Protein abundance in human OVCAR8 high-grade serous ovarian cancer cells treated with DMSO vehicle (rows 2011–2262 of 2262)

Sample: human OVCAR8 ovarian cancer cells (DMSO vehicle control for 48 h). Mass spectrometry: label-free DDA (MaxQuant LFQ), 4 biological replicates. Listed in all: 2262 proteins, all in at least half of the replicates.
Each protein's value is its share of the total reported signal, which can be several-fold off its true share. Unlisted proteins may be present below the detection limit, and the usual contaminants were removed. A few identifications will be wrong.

gene	description	share (ppm)	seen in
GNAQ	Guanine nucleotide-binding protein G(q) subunit alpha	33	2/4
ZFP91	E3 ubiquitin-protein ligase ZFP91	33	4/4
CHERP	Calcium homeostasis endoplasmic reticulum protein	33	4/4
ARMCX3	Armadillo repeat-containing X-linked protein 3	33	4/4
TFPI2	Tissue factor pathway inhibitor 2	33	4/4
DUS3L	tRNA-dihydrouridine(47) synthase [NAD(P)(+)]-like	33	4/4
DDX54	ATP-dependent RNA helicase DDX54	33	4/4
LRBA	Lipopolysaccharide-responsive and beige-like anchor protein	32	4/4
CDC73	Parafibromin	32	4/4
P3H1	Prolyl 3-hydroxylase 1	32	3/4
STAG2	Cohesin subunit SA-2	32	3/4
RAB4A	Ras-related protein Rab-4A	32	2/4
TEX10	Testis-expressed protein 10	32	3/4
DDX47	Probable ATP-dependent RNA helicase DDX47	32	2/4
PRPF38B	Pre-mRNA-splicing factor 38B	32	3/4
SNAP29	Synaptosomal-associated protein 29	32	2/4
DIDO1	Death-inducer obliterator 1	32	4/4
PPIL4	Peptidyl-prolyl cis-trans isomerase-like 4	32	2/4
EIF2B1	Translation initiation factor eIF2B subunit alpha	32	2/4
MAP3K20	Mitogen-activated protein kinase kinase kinase 20	32	4/4
CWF19L1	CWF19-like protein 1	32	3/4
PIP5K1A/PIPSL	Phosphatidylinositol 4-phosphate 5-kinase type-1 alpha	31	4/4
PRKACA/PRKACB	cAMP-dependent protein kinase catalytic subunit alpha	31	2/4
OGFOD1	Prolyl 3-hydroxylase OGFOD1	31	3/4
ARFGAP1	ADP-ribosylation factor GTPase-activating protein 1	31	2/4
NUP58	Nucleoporin p58/p45	31	2/4
AAK1	Uncharacterized protein FLJ45252	31	3/4
CNOT10	CCR4-NOT transcription complex subunit 10	31	3/4
SCYL1	N-terminal kinase-like protein	31	3/4
QPRT	Nicotinate-nucleotide pyrophosphorylase [carboxylating]	30	2/4
YTHDC2	3'-5' RNA helicase YTHDC2	30	4/4
MKI67	Proliferation marker protein Ki-67	30	4/4
UTP6	U3 small nucleolar RNA-associated protein 6 homolog	30	3/4
NSD3	Histone-lysine N-methyltransferase NSD3	30	4/4
DCUN1D5	DCN1-like protein 5	30	4/4
IFI16	Gamma-interferon-inducible protein 16	30	3/4
GOLGA3	Golgin subfamily A member 3	30	4/4
ZNF185	Zinc finger protein 185	30	3/4
RAB3GAP2	Rab3 GTPase-activating protein non-catalytic subunit	30	4/4
NSUN5	28S rRNA (cytosine-C(5))-methyltransferase	30	3/4
COASY	Bifunctional coenzyme A synthase	30	3/4
USP11	Ubiquitin carboxyl-terminal hydrolase 11	30	3/4
DHODH	Dihydroorotate dehydrogenase (quinone), mitochondrial	30	3/4
CDC42EP4	Cdc42 effector protein 4	30	4/4
ERAP1	Endoplasmic reticulum aminopeptidase 1	29	4/4
CLPTM1	Putative lipid scramblase CLPTM1	29	2/4
EPHB2/EPHB1	Ephrin type-B receptor 2	29	3/4
EXOC8	Exocyst complex component 8	29	3/4
KYAT3	Kynurenine--oxoglutarate transaminase 3	29	2/4
UBXN7	UBX domain-containing protein 7	29	3/4
MAP1S	Microtubule-associated protein 1S	29	4/4
INTS3	Integrator complex subunit 3	29	4/4
EIF4E2	Eukaryotic translation initiation factor 4E type 2	29	4/4
MRPS14	Small ribosomal subunit protein uS14m	29	2/4
BAIAP2	BAR/IMD domain-containing adapter protein 2	29	2/4
COL4A2	Collagen alpha-2(IV) chain	28	3/4
EXOC1	Exocyst complex component 1	28	2/4
ASAP1	Arf-GAP with SH3 domain, ANK repeat and PH domain-containing protein 1	28	3/4
UTP14A	U3 small nucleolar RNA-associated protein 14 homolog A	28	2/4
MACF1	Microtubule-actin cross-linking factor 1, isoforms 1/2/3/4/5	28	4/4
IPO11	Importin-11	28	3/4
PDCD4	Programmed cell death protein 4	27	2/4
METTL3	N(6)-adenosine-methyltransferase catalytic subunit METTL3	27	2/4
ISY1	Pre-mRNA-splicing factor ISY1 homolog	27	4/4
NVL	Nuclear valosin-containing protein-like	27	3/4
OSBPL8	Oxysterol-binding protein-related protein 8	27	4/4
GTPBP1	GTP-binding protein 1	27	2/4
PHF6	PHD finger protein 6	27	2/4
BAZ1A	Bromodomain adjacent to zinc finger domain protein 1A	27	4/4
COX15	Heme A synthase COX15	26	2/4
TAPBP	Tapasin	26	2/4
STAM	Signal transducing adapter molecule 1	26	2/4
NUP133	Nuclear pore complex protein Nup133	26	2/4
ACSF2	Medium-chain acyl-CoA ligase ACSF2, mitochondrial	26	2/4
PI4K2A	Phosphatidylinositol 4-kinase type 2-alpha	26	3/4
SH3BGRL	Adapter SH3BGRL	26	2/4
WASHC5	WASH complex subunit 5	26	2/4
SIRT5	NAD-dependent protein deacylase sirtuin-5, mitochondrial	26	3/4
ITGA6	Integrin alpha-6	26	2/4
QRICH1	Transcriptional regulator QRICH1	26	4/4
HEATR6	HEAT repeat-containing protein 6	26	2/4
DIABLO	Diablo IAP-binding mitochondrial protein	26	2/4
RTF1	RNA polymerase-associated protein RTF1 homolog	26	3/4
CLCC1	Chloride channel CLIC-like protein 1	25	4/4
POLDIP2	Polymerase delta-interacting protein 2	25	2/4
GSTM2/GSTM4/GSTM1	Glutathione S-transferase Mu 2	25	2/4
ATP2B4/ATP2B1	Plasma membrane calcium-transporting ATPase 4	25	2/4
VPS4B	Vacuolar protein sorting-associated protein 4B	25	2/4
MDN1	Midasin	25	4/4
TTI2	TELO2-interacting protein 2	25	3/4
ZCCHC8	Zinc finger CCHC domain-containing protein 8	25	2/4
VPS13A	Intermembrane lipid transfer protein VPS13A	24	3/4
NFKB1	Nuclear factor NF-kappa-B p105 subunit	24	2/4
DAGLB	Diacylglycerol lipase-beta	24	4/4
POP1	Ribonucleases P/MRP protein subunit POP1	24	3/4
IARS2	Isoleucine--tRNA ligase, mitochondrial	24	2/4
IDI1	Isopentenyl-diphosphate Delta-isomerase 1	24	2/4
TRAPPC3	Trafficking protein particle complex subunit 3	24	2/4
SLAIN2	SLAIN motif-containing protein 2	24	3/4
TNPO2	Transportin-2	24	2/4
LGALS3BP	Galectin-3-binding protein	24	2/4
VAC14	Protein VAC14 homolog	23	2/4
PFDN5	Prefoldin subunit 5	23	2/4
TUBGCP2	Gamma-tubulin complex component 2	23	2/4
SPATS2	Spermatogenesis-associated serine-rich protein 2	23	3/4
SLC44A2	Choline transporter-like protein 2	23	2/4
LMF2	Lipase maturation factor 2	22	4/4
ADGRE5	Adhesion G protein-coupled receptor E5	22	2/4
NIT2	Omega-amidase NIT2	22	3/4
DOCK7	Dedicator of cytokinesis protein 7	22	3/4
PSAP	Prosaposin	22	2/4
SEPTIN6	Septin-6	22	2/4
BAZ2A	Bromodomain adjacent to zinc finger domain protein 2A	22	3/4
EPN1	Epsin-1	22	3/4
PPWD1	Peptidylprolyl isomerase domain and WD repeat-containing protein 1	22	2/4
QSOX2	Sulfhydryl oxidase 2	22	4/4
PDXDC1	Pyridoxal-dependent decarboxylase domain-containing protein 1	22	2/4
NOTCH2	Neurogenic locus notch homolog protein 2	22	3/4
SLK	STE20-like serine/threonine-protein kinase	21	2/4
DDX50	ATP-dependent RNA helicase DDX50	21	3/4
CPOX	Oxygen-dependent coproporphyrinogen-III oxidase, mitochondrial	21	2/4
WDR3	WD repeat-containing protein 3	21	2/4
RNF170	E3 ubiquitin-protein ligase RNF170	21	3/4
AMOTL2	Angiomotin-like protein 2	21	2/4
AASDHPPT	L-aminoadipate-semialdehyde dehydrogenase-phosphopantetheinyl transferase	21	2/4
ARHGAP4	Rho GTPase-activating protein 4	21	3/4
NUP107	Nuclear pore complex protein Nup107	21	2/4
TMED1	Transmembrane emp24 domain-containing protein 1	21	2/4
WDR26	WD repeat-containing protein 26	21	2/4
MYO6	Unconventional myosin-VI	21	3/4
PDPR	Pyruvate dehydrogenase phosphatase regulatory subunit, mitochondrial	21	2/4
LAMTOR1	Ragulator complex protein LAMTOR1	21	2/4
ARID1A	AT-rich interactive domain-containing protein 1A	21	4/4
EMC1	ER membrane protein complex subunit 1	21	2/4
RASAL2	Ras GTPase-activating protein nGAP	21	4/4
NLE1	Notchless protein homolog 1	20	2/4
TES	Testin	20	4/4
PPP1R8	Nuclear inhibitor of protein phosphatase 1	20	2/4
HECTD1	E3 ubiquitin-protein ligase HECTD1	20	3/4
MEAK7	MTOR-associated protein MEAK7	20	2/4
KGD4	Alpha-ketoglutarate dehydrogenase component 4	20	2/4
PTGES2	Prostaglandin E synthase 2	20	2/4
RNF20	E3 ubiquitin-protein ligase BRE1A	20	2/4
BIRC6	Dual E2 ubiquitin-conjugating enzyme/E3 ubiquitin-protein ligase BIRC6	20	2/4
RNMT	mRNA cap guanine-N(7) methyltransferase	20	2/4
XRCC1	DNA repair protein XRCC1	19	2/4
UQCC1	Ubiquinol-cytochrome c reductase complex assembly factor 1	19	2/4
CLIC2	Chloride intracellular channel protein 2	19	2/4
TRMT1	tRNA (guanine(26)-N(2))-dimethyltransferase	19	3/4
CYB5R1	NADH-cytochrome b5 reductase 1	19	2/4
MAFF	Transcription factor MafF	19	3/4
RALB	Ras-related protein Ral-B	19	2/4
PPIG	Peptidyl-prolyl cis-trans isomerase G	19	4/4
KIRREL1	Kin of IRRE-like protein 1	19	4/4
RAB8A	Ras-related protein Rab-8A	18	2/4
EPB41L5	Band 4.1-like protein 5	18	2/4
PUS1	Pseudouridylate synthase 1 homolog	18	2/4
HLTF	Helicase-like transcription factor	18	2/4
ALDH5A1	Succinate-semialdehyde dehydrogenase, mitochondrial	18	2/4
PALM	Paralemmin-1	18	2/4
DDX24	ATP-dependent RNA helicase DDX24	18	3/4
NBN	Nibrin	18	2/4
CSK	Tyrosine-protein kinase CSK	18	2/4
ARHGEF10	Rho guanine nucleotide exchange factor 10	17	2/4
RBM17	Splicing factor 45	17	2/4
USP24	Ubiquitin carboxyl-terminal hydrolase 24	17	2/4
RAB3GAP1	Rab3 GTPase-activating protein catalytic subunit	17	2/4
DPH5	Diphthine methyl ester synthase	17	2/4
ITPR3	Inositol 1,4,5-trisphosphate-gated calcium channel ITPR3	17	3/4
ZNF428	Zinc finger protein 428	17	3/4
CCDC85C	Coiled-coil domain-containing protein 85C	17	3/4
TBCD	Tubulin-specific chaperone D	17	2/4
MRPL14	Large ribosomal subunit protein uL14m	17	2/4
HOOK1	Protein Hook homolog 1	17	3/4
ARHGEF28	Rho guanine nucleotide exchange factor 28	17	2/4
MIA2	Melanoma inhibitory activity protein 2	17	3/4
SNX4	Sorting nexin-4	16	2/4
DCAF1	DDB1- and CUL4-associated factor 1	16	2/4
HOOK3	Protein Hook homolog 3	16	3/4
YY1	Transcriptional repressor protein YY1	16	2/4
GOSR2	Golgi SNAP receptor complex member 2	16	2/4
SNX12	Sorting nexin-12	16	2/4
NOP16	Nucleolar protein 16	16	2/4
WBP11	WW domain-binding protein 11	16	2/4
BABAM1	BRISC and BRCA1-A complex member 1	16	2/4
PLCG1	1-phosphatidylinositol 4,5-bisphosphate phosphodiesterase gamma-1	16	2/4
TMEM209	Transmembrane protein 209	16	2/4
OPA1	Dynamin-like GTPase OPA1, mitochondrial	16	3/4
TBC1D9B	TBC1 domain family member 9B	16	2/4
FYCO1	FYVE and coiled-coil domain-containing protein 1	16	4/4
PRRC2B	Protein PRRC2B	15	3/4
PRPSAP2	Phosphoribosyl pyrophosphate synthase-associated protein 2	15	2/4
GPRIN1	G protein-regulated inducer of neurite outgrowth 1	15	3/4
PAK1IP1	p21-activated protein kinase-interacting protein 1	15	2/4
QTRT2	Queuine tRNA-ribosyltransferase accessory subunit 2	15	2/4
RNF40	E3 ubiquitin-protein ligase BRE1B	15	2/4
PCLAF	PCNA-associated factor	14	2/4
TNRC6B	Trinucleotide repeat-containing gene 6B protein	14	3/4
COL1A1	Collagen alpha-1(I) chain	14	2/4
CHTF18	Chromosome transmission fidelity protein 18 homolog	14	4/4
DCPS	m7GpppX diphosphatase	14	2/4
MBD3	Methyl-CpG-binding domain protein 3	14	2/4
CNTNAP1	Contactin-associated protein 1	14	2/4
MRPL13	Large ribosomal subunit protein uL13m	14	2/4
ANKRD17	Ankyrin repeat domain-containing protein 17	14	2/4
DDX41	Probable ATP-dependent RNA helicase DDX41	14	3/4
STK3	Serine/threonine-protein kinase 3	14	2/4
USP48	Ubiquitin carboxyl-terminal hydrolase 48	14	2/4
MAPK3	Mitogen-activated protein kinase 3	14	2/4
GMNN	Geminin	14	2/4
CDKN2AIP	CDKN2A-interacting protein	13	3/4
UTP4	U3 small nucleolar RNA-associated protein 4 homolog	13	2/4
ATAD1	Outer mitochondrial transmembrane helix translocase	13	2/4
LNPK	Endoplasmic reticulum junction formation protein lunapark	13	2/4
TRIM32	E3 ubiquitin-protein ligase TRIM32	13	2/4
POGZ	Pogo transposable element with ZNF domain	13	2/4
PRP4K	Serine/threonine-protein kinase PRP4 homolog	13	2/4
UBE3C	Ubiquitin-protein ligase E3C	13	2/4
TACC3	Transforming acidic coiled-coil-containing protein 3	13	2/4
SMPD4	Sphingomyelin phosphodiesterase 4	12	2/4
COQ9	Ubiquinone biosynthesis protein COQ9, mitochondrial	12	2/4
NOC4L	Nucleolar complex protein 4 homolog	12	2/4
SUPV3L1	ATP-dependent RNA helicase SUPV3L1, mitochondrial	12	2/4
MRTFB	Myocardin-related transcription factor B	12	4/4
EPS15L1	Epidermal growth factor receptor substrate 15-like 1	12	2/4
VAV2	Guanine nucleotide exchange factor VAV2	12	2/4
NELFB	Negative elongation factor B	11	2/4
FNTA	Protein farnesyltransferase/geranylgeranyltransferase type-1 subunit alpha	11	2/4
MARK2	Serine/threonine-protein kinase MARK2	10	2/4
ZFYVE16	Zinc finger FYVE domain-containing protein 16	10	2/4
MED15	Mediator of RNA polymerase II transcription subunit 15	10	2/4
CD276	CD276 antigen	9.9	3/4
PLSCR3	Phospholipid scramblase 3	9.7	2/4
ANAPC5	Anaphase-promoting complex subunit 5	9.7	2/4
ANKS1A	Ankyrin repeat and SAM domain-containing protein 1A	9.5	3/4
ANAPC4	Anaphase-promoting complex subunit 4	9.4	2/4
LAMB2	Laminin subunit beta-2	9.1	2/4
SELENOI	Ethanolaminephosphotransferase 1	9	2/4
NUB1	NEDD8 ultimate buster 1	8.7	3/4
MAEA	E3 ubiquitin-protein transferase MAEA	8.2	2/4
SRR	Serine racemase	7.5	2/4
CHAF1B	Chromatin assembly factor 1 subunit B	6.8	2/4
B4GALT5	Beta-1,4-galactosyltransferase 5	6.7	2/4
ORC2	Origin recognition complex subunit 2	6.6	2/4
RNF213	E3 ubiquitin-protein ligase RNF213	6.4	2/4
PPIL2	RING-type E3 ubiquitin-protein ligase PPIL2	5.9	2/4
BOD1L1	Biorientation of chromosomes in cell division protein 1-like 1	5.6	2/4
MED1	Mediator of RNA polymerase II transcription subunit 1	4.1	2/4
CHD3	Chromodomain-helicase-DNA-binding protein 3	3.4	2/4
FNBP4	Formin-binding protein 4	3	2/4
SLC12A2	Solute carrier family 12 member 2	2.1	2/4
ZC3H11A	Zinc finger CCCH domain-containing protein 11A	2.1	2/4